CD63 antigen (CD63) in Bos taurus

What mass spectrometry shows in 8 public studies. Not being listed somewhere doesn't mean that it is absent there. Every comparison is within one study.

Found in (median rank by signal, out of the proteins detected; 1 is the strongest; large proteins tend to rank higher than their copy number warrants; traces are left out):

- myoblasts  rank 180 of 4800 (1 study)
- peripheral blood lymphocytes  rank 450 of 1900 (1 study)
- submandibular gland  rank 640 of 3100 (1 study)
- endometrial epithelial cells  rank 720 of 1700 (1 study)
- soft palate epithelial cells (Bos taurus with Foot-and-mouth disease virus)  rank 880 of 2400 (1 study)
- testis  rank 2800 of 4400 (1 study)

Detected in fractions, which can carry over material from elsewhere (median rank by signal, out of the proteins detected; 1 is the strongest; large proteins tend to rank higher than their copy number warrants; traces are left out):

- uterine fluid, extracellular vesicles  rank 180 of 2100 (1 study)
- fetal bovine serum, small extracellular vesicles  rank 160 of 800 (1 study)

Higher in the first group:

- conventional differentiation medium vs undifferentiated myoblasts in myoblast medium, in primary bovine myoblast lines derived from skeletal muscle and expanded in culture: 2.9-fold (n=2)